Homo sapiens EF-hand and coiled-coil domain-containing protein 1 (EFCC1)

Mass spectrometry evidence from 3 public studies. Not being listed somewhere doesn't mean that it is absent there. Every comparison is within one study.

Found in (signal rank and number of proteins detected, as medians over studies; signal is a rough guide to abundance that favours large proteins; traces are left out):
- colon goblet cells [#3000 of 6800 (1 study)]
- colon organoids [#4000 of 7500 (1 study)]
- exocrine pancreas [#4400 of 6700 (1 study)]

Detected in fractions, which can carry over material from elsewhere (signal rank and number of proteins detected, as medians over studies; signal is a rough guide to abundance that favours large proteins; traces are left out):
- colorectal cancer organoids, culture medium [#350 of 3700 (1 study)]